# Streptomyces coelicolor SCO2122 (Phospholipid/glycerol acyltransferase domain-containing protein) [Q9S2M2]

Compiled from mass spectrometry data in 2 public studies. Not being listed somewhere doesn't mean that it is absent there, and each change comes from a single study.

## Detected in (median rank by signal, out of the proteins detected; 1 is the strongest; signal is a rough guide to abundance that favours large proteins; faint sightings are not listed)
- cultured cells	rank 860 of 2000 (1 study)

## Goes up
- atrA overexpression vs empty vector, both in scbA deletion strain, 27 h [Streptomyces coelicolor A3(2) scbA deletion strains grown on solid 79NG medium]: 1.8x (n=3)

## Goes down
- strain 9H1A vs wild type [Streptomyces coelicolor colonies grown on SFM agar]: 1.7x (n=3)